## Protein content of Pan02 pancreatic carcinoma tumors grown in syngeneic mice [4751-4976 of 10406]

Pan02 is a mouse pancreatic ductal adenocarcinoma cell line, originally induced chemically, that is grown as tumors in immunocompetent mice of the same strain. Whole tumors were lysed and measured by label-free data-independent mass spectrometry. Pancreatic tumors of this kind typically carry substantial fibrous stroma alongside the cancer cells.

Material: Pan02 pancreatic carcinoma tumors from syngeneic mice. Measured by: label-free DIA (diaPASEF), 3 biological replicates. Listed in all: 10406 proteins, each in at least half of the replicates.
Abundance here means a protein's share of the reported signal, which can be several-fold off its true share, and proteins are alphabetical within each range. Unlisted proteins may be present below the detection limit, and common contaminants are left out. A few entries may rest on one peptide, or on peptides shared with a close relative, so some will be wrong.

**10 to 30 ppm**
gene	description
Aars2	Alanine--tRNA ligase, mitochondrial
Aatf	Protein AATF
Abraxas1	BRCA1-A complex subunit Abraxas 1
Adgrl2	Adhesion G protein-coupled receptor L2
Agrn	Agrin
Aifm2	Ferroptosis suppressor protein 1
Akap13	A-kinase anchor protein 13
Anapc2	Anaphase-promoting complex subunit 2
Anln	Anillin
Arl6ip6	ADP-ribosylation factor-like protein 6-interacting protein 6
Armh3	Armadillo-like helical domain-containing protein 3
Arxes1/Arxes2	Adipocyte-related X-chromosome expressed sequence 1
Atad2	ATPase family AAA domain-containing protein 2
Atm	Serine-protein kinase ATM
Atrx	Transcriptional regulator ATRX
Atxn3	Ataxin-3
B3gnt3	N-acetyllactosaminide beta-1,3-N-acetylglucosaminyltransferase 3
Baz2a	Bromodomain adjacent to zinc finger domain protein 2A
Bcar1	Breast cancer anti-estrogen resistance protein 1
Bnip2	BCL2/adenovirus E1B 19 kDa protein-interacting protein 2
Bub1b	Mitotic checkpoint serine/threonine-protein kinase BUB1 beta
Cav2	Caveolin-2
Ccdc171	Coiled-coil domain-containing protein 171
Ccm2	Cerebral cavernous malformations protein 2 homolog
Cdc26	Anaphase-promoting complex subunit CDC26
Cdh4	Cadherin-4
Cdk14	Cyclin-dependent kinase 14
Celf2	CUGBP Elav-like family member 2
Cggbp1	CGG triplet repeat-binding protein 1
Chd2	Chromodomain-helicase-DNA-binding protein 2
Chmp6	Charged multivesicular body protein 6
Chmp7	Charged multivesicular body protein 7
Chuk	Inhibitor of nuclear factor kappa-B kinase subunit alpha
Ciao3	Cytosolic iron-sulfur assembly component 3
Cldn2	Claudin-2
Cmc2	COX assembly mitochondrial protein 2 homolog
Cmklr1	Chemerin-like receptor 1
Cpn2	Carboxypeptidase N subunit 2
Cspg4	Chondroitin sulfate proteoglycan 4
Cwc15	Spliceosome-associated protein CWC15 homolog
Cygb	Cytoglobin
Daam1	Disheveled-associated activator of morphogenesis 1
Dbr1	Lariat debranching enzyme
Dcaf10	DDB1- and CUL4-associated factor 10
Dda1	DET1- and DDB1-associated protein 1
Ddhd2	Triacylglycerol hydrolase DDHD2
Ddx20	Probable ATP-dependent RNA helicase DDX20
Ddx31	ATP-dependent DNA helicase DDX31
Dock9	Dedicator of cytokinesis protein 9
Dolpp1	Dolichyldiphosphatase 1
Dram2	DNA damage-regulated autophagy modulator protein 2
Dync2li1	Cytoplasmic dynein 2 light intermediate chain 1
Ear2	Eosinophil cationic protein 2
Ece1	Endothelin-converting enzyme 1
Engase	Cytosolic endo-beta-N-acetylglucosaminidase
Entpd5	Ectonucleoside triphosphate diphosphohydrolase 5
Epha2	Ephrin type-A receptor 2
Epn2	Epsin-2
Exog	Nuclease EXOG, mitochondrial
Fads2	Acyl-CoA 6-desaturase
Fahd2a	Oxaloacetate tautomerase Fahd2a, mitochondrial
Farp2	FERM, ARHGEF and pleckstrin domain-containing protein 2
Fastkd2	FAST kinase domain-containing protein 2, mitochondrial
Fcf1	rRNA-processing protein FCF1 homolog
Fcsk	L-fucose kinase
Fmnl3	Formin-like protein 3
Fry	Protein furry homolog
Fxyd5	FXYD domain-containing ion transport regulator 5
Fyttd1	UAP56-interacting factor
Gan	Gigaxonin
Gas7	Growth arrest-specific protein 7
Gdap2	Ganglioside-induced differentiation-associated protein 2
Ggt5	Glutathione hydrolase 5 proenzyme
Gid8	Glucose-induced degradation protein 8 homolog
Glipr1	Glioma pathogenesis-related protein 1
Gnl3	Guanine nucleotide-binding protein-like 3
Golga3	Golgin subfamily A member 3
Gtf3c2	General transcription factor 3C polypeptide 2
H2-Q10	H-2 class I histocompatibility antigen, Q10 alpha chain
Hltf	Helicase-like transcription factor
Iap	IgE-binding protein
Igf2bp2	Insulin-like growth factor 2 mRNA-binding protein 2
Il4i1	L-amino-acid oxidase
Ints2	Integrator complex subunit 2
Ints7	Integrator complex subunit 7
Ipo8	Importin-8
Irak4	Interleukin-1 receptor-associated kinase 4
Itfg1	T-cell immunomodulatory protein
Kat7	Histone acetyltransferase KAT7
Kifap3	Kinesin-associated protein 3
Larp4	La-related protein 4
Lars2	Probable leucine--tRNA ligase, mitochondrial
Leo1	RNA polymerase-associated protein LEO1
Lgalsl	Galectin-related protein
Lsg1	Large subunit GTPase 1 homolog
Luzp1	Leucine zipper protein 1
Manbal	Protein MANBAL
Map3k2	Mitogen-activated protein kinase kinase kinase 2
Map3k4	Mitogen-activated protein kinase kinase kinase 4
Map7d1	MAP7 domain-containing protein 1
Mapkapk3	MAP kinase-activated protein kinase 3
Mapre2	Microtubule-associated protein RP/EB family member 2
Marveld1	MARVEL domain-containing protein 1
Max	Protein max
Mb	Myoglobin
Mbl2	Mannose-binding protein C
Mcub	Calcium uniporter regulatory subunit MCUb, mitochondrial
Med12l	Mediator of RNA polymerase II transcription subunit 12-like protein
Mettl13	eEF1A lysine and N-terminal methyltransferase
Mlycd	Malonyl-CoA decarboxylase, mitochondrial
Morc3	MORC family CW-type zinc finger protein 3
Mphosph10	U3 small nucleolar ribonucleoprotein protein MPP10
Mpv17	Mitochondrial inner membrane protein Mpv17
Mrps26	Small ribosomal subunit protein mS26
Mtcl2	Microtubule cross-linking factor 2
Naa30	N-alpha-acetyltransferase 30
Ncapg2	Condensin-2 complex subunit G2
Ncbp3	Nuclear cap-binding protein subunit 3
Ndfip1	NEDD4 family-interacting protein 1
Ndufaf4	NADH dehydrogenase [ubiquinone] 1 alpha subcomplex assembly factor 4
Nmd3	60S ribosomal export protein NMD3
Nme7	Nucleoside diphosphate kinase homolog 7
Noc4l	Nucleolar complex protein 4 homolog
Ntan1	Protein N-terminal asparagine amidohydrolase
Ormdl1	ORM1-like protein 1
Osbpl3	Oxysterol-binding protein-related protein 3
Otud4	OTU domain-containing protein 4
P01787	Ig heavy chain V regions TEPC 15/S107/HPCM1/HPCM2/HPCM3
Pank4	4'-phosphopantetheine phosphatase
Parl	Presenilin-associated rhomboid-like protein, mitochondrial
Parp10	Protein mono-ADP-ribosyltransferase PARP10
Pbx1	Pre-B-cell leukemia transcription factor 1
Pcm1	Pericentriolar material 1 protein
Pdcd2	Programmed cell death protein 2
Pdk2	[Pyruvate dehydrogenase (acetyl-transferring)] kinase isozyme 2, mitochondrial
Pdxp	Chronophin
Pgm2l1	Glucose 1,6-bisphosphate synthase
Phf6	PHD finger protein 6
Pip4k2b	Phosphatidylinositol 5-phosphate 4-kinase type-2 beta
Pnpo	Pyridoxine-5'-phosphate oxidase
Polg	DNA polymerase subunit gamma-1
Ppcdc	Phosphopantothenoylcysteine decarboxylase
Ppp1r14b	Protein phosphatase 1 regulatory subunit 14B
Ppp2r2d	Serine/threonine-protein phosphatase 2A 55 kDa regulatory subunit B delta isoform
Ppt2	Lysosomal thioesterase PPT2
Prim2	DNA primase large subunit
Prkcb	Protein kinase C beta type
Prkd2	Serine/threonine-protein kinase D2
Prmt7	Protein arginine N-methyltransferase 7
Prnp	Major prion protein
Pym1	Partner of Y14 and mago
Q8C5K5	Uncharacterized protein CXorf38 homolog
Rab6b	Ras-related protein Rab-6B
Rabl3	Rab-like protein 3
Raf1	RAF proto-oncogene serine/threonine-protein kinase
Rbm27	RNA-binding protein 27
Rel	Proto-oncogene c-Rel
Relb	Transcription factor RelB
Rfwd3	E3 ubiquitin-protein ligase RFWD3
Rhox5	Homeobox protein Rhox5
Rpp25l	Ribonuclease P protein subunit p25-like protein
Rpp38	Ribonuclease P protein subunit p38
Rprd1a	Regulation of nuclear pre-mRNA domain-containing protein 1A
Rps6kc1	Ribosomal protein S6 kinase delta-1
Rufy2	RUN and FYVE domain-containing protein 2
Rufy3	Protein RUFY3
Runx1	Runt-related transcription factor 1
Rusf1	RUS family member 1
Rwdd4	RWD domain-containing protein 4
Sap30bp	SAP30-binding protein
Setx	Probable helicase senataxin
Sft2d2	Vesicle transport protein SFT2B
Sigirr	Single Ig IL-1-related receptor
Sltm	SAFB-like transcription modulator
Smg5	Nonsense-mediated mRNA decay factor SMG5
Smim8	Small integral membrane protein 8
Smpd1	Sphingomyelin phosphodiesterase
Snap29	Synaptosomal-associated protein 29
Sord	Sorbitol dehydrogenase
Spart	Spartin
Srrm2	Serine/arginine repetitive matrix protein 2
Sspn	Sarcospan
Stk26	Serine/threonine-protein kinase 26
Suds3	Sin3 histone deacetylase corepressor complex component SDS3
Surf2	Surfeit locus protein 2
Tex2	Testis-expressed protein 2
Tfam	Transcription factor A, mitochondrial
Them6	Protein THEM6
Tinf2	TERF1-interacting nuclear factor 2
Tlr9	Toll-like receptor 9
Tmem131	Transmembrane protein 131
Tmem38b	Trimeric intracellular cation channel type B
Tmem59	Transmembrane protein 59
Tmf1	TATA element modulatory factor
Tmprss13	Transmembrane protease serine 13
Tpcn1	Two pore calcium channel protein 1
Tppp3	Tubulin polymerization-promoting protein family member 3
Tprkb	EKC/KEOPS complex subunit Tprkb
Traf2	TNF receptor-associated factor 2
Trappc11	Trafficking protein particle complex subunit 11
Trim12a	Tripartite motif-containing protein 12A
Trmt1l	tRNA (guanine(27)-N(2))-dimethyltransferase
Tspan14	Tetraspanin-14
Ttc9c	Tetratricopeptide repeat protein 9C
Ttpal	Alpha-tocopherol transfer protein-like
Ube2c	Ubiquitin-conjugating enzyme E2 C
Ube2q1	Ubiquitin-conjugating enzyme E2 Q1
Ube2q2	Ubiquitin-conjugating enzyme E2 Q2
Ubl7	Ubiquitin-like protein 7
Ubp1	Upstream-binding protein 1
Upf2	Regulator of nonsense transcripts 2
Uqcc3	Ubiquinol-cytochrome-c reductase complex assembly factor 3
Usp48	Ubiquitin carboxyl-terminal hydrolase 48
Vcan	Versican core protein
Vnn1	Pantetheinase
Vps37c	Vacuolar protein sorting-associated protein 37C
Washc2	WASH complex subunit 2
Wdr20	WD repeat-containing protein 20
Wdr45	WD repeat domain phosphoinositide-interacting protein 4
Wdr70	WD repeat-containing protein 70
Wdr81	WD repeat-containing protein 81
Zdhhc6	Palmitoyltransferase ZDHHC6
Znf462	Zinc finger protein 462
Znf865	Zinc finger protein 865
Zng1	Zinc-regulated GTPase metalloprotein activator 1
Znhit3	Zinc finger HIT domain-containing protein 3